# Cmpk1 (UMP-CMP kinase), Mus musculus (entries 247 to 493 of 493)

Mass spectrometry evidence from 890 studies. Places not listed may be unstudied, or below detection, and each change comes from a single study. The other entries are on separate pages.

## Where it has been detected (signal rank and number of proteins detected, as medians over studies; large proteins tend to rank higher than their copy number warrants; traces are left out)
  glomerular endothelial cells — rank 920 of 4000 (1 study)
  blood plasma — rank 550 of 1400 (3 studies, 260 to 760)
  metaphase II oocytes — rank 590 of 1600 (1 study)
  neocortex — rank 1000 of 5100 (1 study)
  lung fibroblasts — rank 1200 of 7100 (1 study)
  germinal vesicle oocytes — rank 900 of 3800 (2 studies, 680 to 1100)
  neural stem cells — rank 880 of 3600 (4 studies, 630 to 1200)
  neural progenitor cells — rank 1000 of 4600 (2 studies, 500 to 1500)
  right ventricle — rank 1000 of 4800 (4 studies, 710 to 1400)
  quadriceps muscle — rank 820 of 3100 (3 studies, 720 to 1200)
  urine — rank 550 of 1300 (2 studies, 360 to 730)
  heart — rank 910 of 3600 (33 studies, middle half 720 to 1100)
  1-cell embryo — rank 690 of 2000 (2 studies, 600 to 780)
  forebrain — rank 1100 of 4700 (2 studies, 370 to 1800)
  B16-F10 cells — rank 1300 of 7400 (1 study)
  liver-recruited macrophages — rank 1100 of 4600 (1 study)
  embryo — rank 1200 of 5400 (2 studies, 530 to 1800)
  tibialis anterior muscle — rank 700 of 2000 (3 studies, 180 to 940)
  medial forebrain bundle — rank 610 of 1500 (1 study)
  gastrocnemius muscle — rank 910 of 3100 (6 studies, 540 to 1100)
  brain endothelial cells — rank 1000 of 3700 (6 studies, 450 to 1300)
  3T3-L1 adipocytes — rank 900 of 3000 (1 study)
  KPK cells — rank 1000 of 3700 (1 study)
  embryonic fibroblasts — rank 1200 of 5000 (25 studies, middle half 890 to 1500)
  type II pneumocytes — rank 670 of 1600 (1 study)
  forebrain excitatory neurons — rank 1100 of 4700 (1 study)
  round spermatids — rank 1300 of 6100 (2 studies, 1100 to 1500)
  oocytes — rank 770 of 2000 (7 studies, 210 to 1100)
  liver sinusoidal endothelial cells — rank 1400 of 6500 (1 study)
  colon (Mus musculus with Citrobacter rodentium) — rank 1200 of 4700 (1 study)
  C2C12 myoblasts — rank 710 of 1700 (1 study)
  diaphragm — rank 1300 of 6100 (1 study)
  fetal liver HSPCs — rank 1100 of 3800 (1 study)
  extensor digitorum longus muscle — rank 1000 of 3400 (2 studies, 840 to 1200)
  heart infarct border zone — rank 940 of 2900 (1 study)
  Y1 cells — rank 1000 of 3400 (1 study)
  activated T cells — rank 850 of 2300 (1 study)
  bone marrow stromal cells — rank 500 of 800 (1 study)
  MPC3 cells — rank 900 of 2500 (1 study)
  medial prefrontal cortex — rank 880 of 2400 (1 study)
  ventral mesencephalon — rank 700 of 1500 (1 study)
  lung endothelial cells — rank 550 of 900 (1 study)
  Neuro-2a cells — rank 1300 of 5200 (4 studies, 590 to 1800)
  suprachiasmatic nucleus — rank 720 of 1500 (1 study)
  caudate putamen — rank 710 of 1500 (1 study)
  T-cell blasts — rank 1200 of 4100 (1 study)
  GT1-7 cells — rank 1100 of 3700 (1 study)
  small mesenteric artery — rank 620 of 1100 (1 study)
  aortic arch — rank 840 of 1900 (2 studies, 340 to 1300)
  somites — rank 1600 of 7500 (1 study)
  lineage-negative bone marrow cells — rank 1200 of 4000 (1 study)
  leukemia stem cells — rank 1500 of 6100 (2 studies, 1200 to 1800)
  MH22a cells — rank 1500 of 6300 (1 study)
  embryonic stem cells — rank 1300 of 4900 (26 studies, middle half 1100 to 1800)
  spinal cord neural stem cells — rank 1400 of 5400 (1 study)
  heart left ventricle — rank 1100 of 2900 (5 studies, 710 to 2800)
  cortical astrocytes — rank 1200 of 3900 (2 studies, 780 to 1700)
  lens — rank 1100 of 3100 (2 studies, 990 to 1200)
  TtT/GF cells — rank 880 of 2000 (1 study)
  MEF cells — rank 1400 of 5100 (1 study)
  anterior presomitic mesoderm — rank 1800 of 7500 (1 study)
  CT26 cells — rank 950 of 2100 (1 study)
  nucleus pulposus — rank 1300 of 4300 (1 study)
  flexor digitorum brevis muscle — rank 850 of 1700 (1 study)
  CLU177 cells — rank 1400 of 4100 (1 study)
  alveolar type 2 cells — rank 1300 of 3700 (1 study)
  right atrium — rank 1600 of 5500 (2 studies, 1300 to 1800)
  pulmonary artery smooth muscle cells — rank 1000 of 2200 (1 study)
  B16 cells — rank 1600 of 5600 (1 study)
  cecal contents (microbial community with Mus musculus) — rank 920 of 1800 (1 study)
  Pfa1 cells — rank 1400 of 4100 (1 study)
  left atrium — rank 1600 of 5300 (2 studies, 1200 to 1900)
  posterior presomitic mesoderm — rank 1900 of 7400 (1 study)
  cecal submucosal edema — rank 1000 of 2100 (1 study)
  ascites — rank 850 of 1500 (2 studies, 730 to 970)
  fibroblasts — rank 1800 of 6400 (2 studies, 1500 to 2000)
  primary myoblasts — rank 1600 of 5000 (2 studies, 670 to 2500)
  rod photoreceptors — rank 740 of 1100 (1 study)
  liver endothelial cells — rank 1400 of 4100 (1 study)
  tail tendon — rank 1100 of 2300 (1 study)
  EpH4 cells — rank 1000 of 1800 (1 study)
  Th17 cells — rank 1600 of 4600 (2 studies, 840 to 2400)
  triceps brachii muscle — rank 1100 of 2000 (1 study)
  gastruloids — rank 1700 of 5000 (1 study)
  cerebrospinal fluid — rank 1100 of 2000 (2 studies, 860 to 1300)
  circle of Willis — rank 1600 of 4000 (1 study)
  Hoxb8-FL cells — rank 1300 of 2600 (1 study)
  lymph node fibroblastic reticular cells — rank 1300 of 2800 (1 study)
  tendon — rank 1400 of 3000 (2 studies)
  cortical projection neurons — rank 970 of 1400 (1 study)
  cancer-associated fibroblasts — rank 1900 of 5500 (1 study)
  lymph node T cells — rank 2200 of 7000 (1 study)
  cerebral microvessels — rank 1200 of 2300 (1 study)
  CGR8 cells — rank 2000 of 6000 (1 study)
  head — rank 2000 of 5800 (1 study)
  retinal progenitor cells — rank 1800 of 4700 (1 study)
  induced regulatory T cells — rank 1700 of 3800 (1 study)
  mIMCD-3 cells — rank 2000 of 5100 (2 studies, 1600 to 2400)
  E0771 cells — rank 2200 of 6000 (1 study)
  NSC-34 cells — rank 2300 of 6300 (1 study)
  mesangial cells — rank 1800 of 3500 (1 study)
  superior mesenteric artery — rank 1500 of 2400 (1 study)
  kidney medullary cells — rank 2000 of 4200 (1 study)
  LLC cells — rank 2300 of 5500 (1 study)
  pancreatic ductal adenocarcinoma xenograft (Homo sapiens with Mus musculus) — rank 1800 of 2800 (1 study)
  KP-1 cells — rank 2000 of 3600 (1 study)
  mammary xenograft tumor (Homo sapiens with Mus musculus) — rank 3600 of 8100 (1 study)
  ML-1 cells — rank 3800 of 7000 (1 study)

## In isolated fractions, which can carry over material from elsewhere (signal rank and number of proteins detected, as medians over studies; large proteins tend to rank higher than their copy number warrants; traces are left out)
  cortical neuron neurites, neurites — rank 140 of 4500 (1 study)
  bone marrow, cytoplasm — rank 250 of 7300 (1 study)
  kidney, nuclear extract — rank 280 of 7200 (1 study)
  bone marrow-derived macrophages, culture medium — rank 140 of 1200 (1 study)
  cortical neuron soma, soma — rank 310 of 5800 (1 study)
  MH-S cells, extracellular vesicles — rank 290 of 4300 (1 study)
  C2C12 cells, cytoplasm — rank 370 of 6900 (1 study)
  cerebral cortex, synaptoneurosomes — rank 430 of 8600 (1 study)
  MIN6 cells, culture medium — rank 150 of 1100 (1 study)
  cortical cultures, culture medium (Mus musculus with Human alphaherpesvirus 1) — rank 240 of 2600 (1 study)
  gonadal white adipocytes, culture medium — rank 390 of 6900 (1 study)
  cerebral cortex, cytosol — rank 430 of 8200 (1 study)
  hippocampus, cytosol — rank 440 of 7800 (1 study)
  bone marrow neutrophils, neutrophil extracellular traps — rank 380 of 4600 (1 study)
  hippocampus, soluble fraction — rank 220 of 1500 (1 study)
  mesothelial cells, cytosol — rank 380 of 4200 (1 study)
  brain microvessels, microvascular fragments — rank 580 of 9100 (1 study)
  dental epithelium, nucleus — rank 280 of 2000 (1 study)
  hepatocytes, culture medium — rank 260 of 1400 (1 study)
  cortical cultures, culture medium — rank 360 of 2500 (1 study)
  liver, post-nuclear supernatant — rank 450 of 3800 (1 study)
  small intestinal epithelial cells, cytosol — rank 520 of 4900 (1 study)
  lung, nuclear extract — rank 640 of 7400 (1 study)
  brain, synaptic vesicles — rank 420 of 3100 (1 study)
  liver, nuclear extract — rank 660 of 6500 (1 study)
  brain, synaptoneurosomes — rank 540 of 4300 (1 study)
  striatum, extracellular vesicles — rank 240 of 790 (1 study)
  inferior colliculus, synaptosome-enriched P2 fraction — rank 580 of 4700 (1 study)
  bone marrow neutrophils, neutrophil extracellular traps (Mus musculus with SFTS virus) — rank 560 of 4200 (1 study)
  iKras PDAC cells, OOPS organic phase — rank 450 of 2600 (1 study)
  fibroblasts, culture medium — rank 380 of 1900 (2 studies, 290 to 470)
  liver, extracellular matrix — rank 490 of 2800 (1 study)
  astrocytes, culture medium — rank 540 of 3400 (1 study)
  hepatic stellate cells, cytosol — rank 520 of 3100 (1 study)
  liver, cytoplasm — rank 770 of 6600 (1 study)
  striatum, synaptosomes — rank 850 of 7800 (1 study)
  cerebral cortex, synaptosomes — rank 880 of 8100 (1 study)
  embryonic fibroblasts, cytoplasm — rank 480 of 2000 (1 study)
  8661 pancreatic cancer cells, culture medium — rank 560 of 2600 (1 study)
  9091 pancreatic cancer cells, culture medium — rank 580 of 2700 (1 study)
  retina photoreceptor segments, photoreceptor segments — rank 630 of 3000 (1 study)
  primary hepatocytes, culture medium — rank 620 of 2900 (1 study)
  synaptosomes — rank 560 of 2300 (2 studies, 470 to 650)
  skeletal muscle, soluble fraction — rank 670 of 3100 (1 study)
  cortical neurons, membranes — rank 560 of 2100 (1 study)
  brain, extracellular vesicles — rank 670 of 2900 (2 studies, 580 to 760)
  bone marrow, membranes — rank 1200 of 8500 (1 study)
  hippocampus, synaptosomes — rank 790 of 3900 (6 studies, 600 to 1400)
  brain, membranes — rank 600 of 2300 (2 studies, 300 to 900)
  stem cells, chromatin — rank 860 of 4300 (1 study)
  gastrocnemius muscle, soluble fraction — rank 860 of 4300 (1 study)
  liver, membranes — rank 790 of 3500 (1 study)
  hippocampus, P2 membrane fraction — rank 720 of 2900 (1 study)
  frontal cortex, synaptosomes — rank 750 of 3100 (1 study)
  brain, mitochondria — rank 780 of 3100 (1 study)
  retina outer nuclear layer, outer nuclear layer — rank 840 of 3200 (1 study)
  pancreatic cancer cells, culture medium — rank 800 of 2800 (1 study)
  cancer-associated fibroblasts, culture medium — rank 910 of 3400 (1 study)
  brain and spinal cord, myelin — rank 1100 of 4400 (1 study)
  embryonic stem cells, chromatin — rank 1800 of 7900 (1 study)

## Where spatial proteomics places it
  cytosol — E14TG2a cells, RAW264.7 cells

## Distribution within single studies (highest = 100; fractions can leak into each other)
  glomerular endothelial cells 100, podocytes 83, mesangial cells 28
  thymus 100, spleen 94, lung 74, kidney 27
  skeletal muscle 100, muscle-tendon junction 74, tendon 36
  large intestine 100, kidney 41, small intestine 40, gonadal adipose tissue 34, down to lung 13
  sciatic nerve 100, paw skin 80, dorsal spinal cord 74, dorsal root ganglion 46
  fractions of neural stem cells: cytosol 100, whole 46, nucleus 7

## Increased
  low-quality vs standard-quality feeder layer, medium at 6 h — conditioned medium of lethally irradiated mouse 3T3-J2 fibroblast feeder cells — 6.6-fold (n=3)
  trametinib plus nintedanib (3 days) vs untreated — secreted proteins in concentrated culture supernatant of mouse 9091 pancreatic cancer cells — 1.6-fold (n=3)
  trametinib plus nintedanib (7 days) vs untreated — secreted proteins in concentrated culture supernatant of mouse 9091 pancreatic cancer cells — 1.5-fold (n=3)
  TLR9 ligand added vs none, in wild-type B cells stimulated with anti-IgM and anti-CD40 — splenic CD23+ B cells from mice, purified and stimulated in vitro — 1.4-fold (n=4)
  TLR9 ligand added vs none, in Rock1 knockout B cells stimulated with anti-IgM and anti-CD40 — splenic CD23+ B cells from mice, purified and stimulated in vitro — 1.6-fold (n=4)
  Cct8 knockout vs wild type, resting — naive CD4 T cells sorted from lymph nodes of mice — 1.7-fold (n=3)
  day 3 vs day 0 of reprogramming, CYLD-deficient — mouse embryonic fibroblasts and early iPSC colonies during reprogramming with Yamanaka factors — 1.7-fold (n=3)
  day 4 neutrophils vs day 0 progenitors, control cells — neutrophils differentiated from mouse Hoxb8 cells for 4 days vs mouse Hoxb8 cell-derived progenitors, before differentiation — 2.1-fold (n=3)
  differentiated enterocyte-like state (Wnt inhibition with IWP-2) vs crypt-like state (Wnt stimulation with CHIR99021) — mini-gut organoids grown from mouse Lgr5+ intestinal stem cells in Matrigel — 2.4-fold (n=3)
  differentiated (Wnt inhibition, IWP-2) vs crypt-like (Wnt stimulation, CHIR99021) — mini-gut organoids grown in Matrigel from mouse Lgr5+ intestinal stem cells — 2.4-fold (n=3)
  4 weeks vs 1 week of age — kidney of C57BL/6J mice — 1.6-fold (n=10)
  hepatocyte-specific Atg7 knockout vs control — cytoplasmic fraction of livers from 3-month-old C57BL/6 mice — 1.5-fold
  IL-4 and IL-33 vs untreated — cultured primary mouse mast cells — 1.7-fold (n=4)
  IgE, IL-4 and IL-33 vs untreated — cultured primary mouse mast cells — 1.6-fold (n=4)
  cold (5 °C) vs thermoneutral (30 °C), 3 weeks — subcutaneous white adipose tissue of male C57BL/6J mice — 1.5-fold (n=5)
  smooth muscle-specific LRP1 knockout vs wild type — superior mesenteric artery of 14-week-old mice — 1.9-fold (n=4)
  high-fat diet vs control diet — visceral white adipose tissue of adult male C57BL/6 mice — 1.5-fold (n=6)
  high-fat diet in low responders vs control diet — visceral white adipose tissue of adult male C57BL/6 mice — 1.5-fold (n=6)

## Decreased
  LPS + IL-4 stimulation vs naive — primary B cells from mouse lymph nodes, activated in culture — 1.8-fold (n=3)
  activated vs naive — primary B cells from mouse lymph nodes — 1.6-fold (n=3)
  LPS and IL-4 (24 h) vs naive — CD19+ B cells sorted from lymph nodes of adult C57BL/6 mice — 1.9-fold (n=3)
  anti-CD40 (40 h) vs naive — B cells purified from lymph nodes of adult C57BL/6 mice — 1.6-fold (n=3)
  anti-CD40 + IL-4 (40 h) vs naive — B cells purified from lymph nodes of adult C57BL/6 mice — 3.2-fold (n=3)
  anti-IgM (40 h) vs naive — B cells purified from lymph nodes of adult C57BL/6 mice — 2.3-fold (n=3)
  anti-IgM + anti-CD40 (40 h) vs naive — B cells purified from lymph nodes of adult C57BL/6 mice — 2.5-fold (n=3); this study has 2 more such comparisons
  blastocyst vs full-grown oocyte — blastocysts from C57BL/6J female x PWK/PhJ male mice, cultured in vitro from 8-cell embryos vs full-grown oocytes of C57BL/6J female mice — 1.6-fold (n=2)
  10 months vs 1 month old, wild type — crude synaptic vesicle fraction from brains of mice — 2.1-fold (n=3)
  LPS (48 h) vs unchallenged, mannose receptor knockout mice — bronchoalveolar lavage fluid of mice — 2-fold
  CD3/CD28 stimulation for 48 h vs not stimulated, Foxk1 knockout — CD8+ T cells from wild-type mice — 2-fold (n=4)
  wild-type C. rodentium-attached cells (6 dpi) vs uninfected — EpCAM+ colonic epithelial cells sorted from distal colon of C57BL/6 mice — 3.6-fold (n=3)
  CRM12 C. rodentium-attached cells (6 dpi) vs uninfected — EpCAM+ colonic epithelial cells sorted from distal colon of C57BL/6 mice — 3-fold (n=3)
  C. rodentium-attached vs non-attached cells, CRM12 infection at 6 dpi — EpCAM+ colonic epithelial cells sorted from distal colon of C57BL/6 mice — 1.5-fold (n=3)
  CYLD-deficient vs wild-type, day 3 of reprogramming — mouse embryonic fibroblasts and early iPSC colonies during reprogramming with Yamanaka factors — 2.3-fold (n=3)
  CYLD-deficient vs wild-type, day 4 of reprogramming — mouse embryonic fibroblasts and early iPSC colonies during reprogramming with Yamanaka factors — 2.8-fold (n=3)
  72 h vs 0 h — mouse embryonic stem cell-derived gastruloids — 1.5-fold (n=3)
  wild-type Citrobacter rodentium infection vs uninfected — intestinal epithelial cells isolated from the colon of mice — 1.5-fold (n=2)
  unilateral ureteral obstruction vs sham operation — kidney of adult mice — 1.7-fold (n=5)
  alectinib vs DMSO — mouse lung tumor-derived cells expressing Eml4-Alk variant 1 — 2.8-fold (n=4)
  lorlatinib vs DMSO — mouse lung tumor-derived cells expressing Eml4-Alk variant 3 — 1.7-fold (n=4)
  osmotic stress (sucrose 450 mosm/L, 24 h) vs control medium, both mock transfected — mouse embryonic fibroblast (MEF) cells — 1.7-fold (n=5)
  osmotic stress (sucrose 450 mosm/L, 24 h) vs control medium, both Bpgm knockdown — mouse embryonic fibroblast (MEF) cells — 1.7-fold (n=5)
  4F mini-oocytes (day 21) vs in vivo fully grown oocytes — oocyte-like cells (mini-oocytes) induced in culture from mouse embryonic stem cells vs fully grown oocytes collected from ovaries of mice — 2.1-fold (n=3)
  24 h activation with anti-CD3/CD28 vs resting, young mice — naive CD4+ T cells purified from spleens of mice — 1.8-fold (n=3)
  24 h 2D culture of primary hepatocytes vs whole liver — primary hepatocytes isolated from liver of adult male C57BL/6NTac mice and 2D-cultured vs liver of adult male C57BL/6NTac mice — 1.6-fold (n=8)
  Ube2h conditional knockout (Vav1-Cre) vs wild type — sorted blood reticulocytes of mice — 1.3-fold (n=3)
  activated (CD11a-positive) vs control (CD11a-negative) CD4+ T cells, in P2rx7 knockout mice — flow-sorted splenic CD4+ T cells from Plasmodium chabaudi-infected mice at day 6 of infection — 1.8-fold (n=3)

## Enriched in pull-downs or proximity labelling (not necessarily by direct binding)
  TMEM192-3xHA anti-HA LysoIP vs untagged background, cells expressing human APOE3 — anti-HA lysosome immunoprecipitates from mouse Neuro-2a neuroblastoma cells — 33-fold (n=3)

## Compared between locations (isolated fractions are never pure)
  MoVes vs large EVs — extracellular vesicles from mouse 4T1 breast cancer cells — 1.8-fold lower (n=3)
  brain capillary fraction vs whole brain lysate — Mus musculus — 5.6-fold lower (n=4)
  isolated brain endothelial cells vs full brain tissue — Mus musculus — 1.7-fold lower (n=4)
  cerebellum vs hippocampus, males — Mus musculus synaptic membranes — 2.1-fold higher (n=4)
  secretory progenitors and deep crypt secretory cells vs stem cells — Mus musculus — 1.7-fold higher (n=3)
  cTECs vs mTECs — Mus musculus — 1.5-fold lower (n=3)
  dorsal spinal cord vs dorsal root ganglia — Mus musculus — 1.6-fold higher (n=6)
  nuclear extract vs cytosolic fraction — fractions of E14 mouse embryonic stem cells — 6.1-fold lower (n=2)
  villi vs crypts, both pair-fed — Mus musculus — 2.3-fold higher (n=7)
  kidney vs brain — Mus musculus — 1.4-fold higher (n=2)
  kidney vs liver, ZT4 — Mus musculus nuclear extract — 2.6-fold higher (n=3)
  kidney vs liver, ZT7 — Mus musculus nuclear extract — 2.6-fold higher (n=3)
  Lgr5-high cells vs Lgr5-low cells — Mus musculus — 1.5-fold lower (n=12)
  liver vs brain — Mus musculus — 1.4-fold higher (n=2)
  lung vs kidney — Mus musculus — 2.3-fold higher (n=3)
  lung vs liver — Mus musculus membranes — 4-fold lower (n=3)
  mesangial cells vs endothelial cells — Mus musculus — 3.4-fold lower (n=5)
  nucleus vs whole cell input — mouse neural stem cells — 6.6-fold lower (n=4)
  nucleus vs cytosol — mouse neural stem cells — 14-fold lower (n=4)
  outer nuclear layer vs photoreceptor segments, in control mice — Mus musculus — 1.5-fold lower (n=6)
  tendon vs central muscle — soleus muscle of mice, dissected into parts — 2.9-fold lower (n=4)
  tendon vs muscle-tendon junction — soleus muscle of mice, dissected into parts — 2.3-fold lower (n=4)

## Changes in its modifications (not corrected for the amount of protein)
  S180 phosphorylation (Q9DBP5): pilocarpine-induced status epilepticus vs mock treatment, both 4 h after, diazepam given to both — hippocampus of adult male C57BL/6N mice — 1.8-fold higher (n=4)
  S180 phosphorylation (Q9DBP5): pilocarpine-induced status epilepticus vs mock treatment, both 24 h after, diazepam given to both — hippocampus of adult male C57BL/6N mice — 1.6-fold higher (n=4)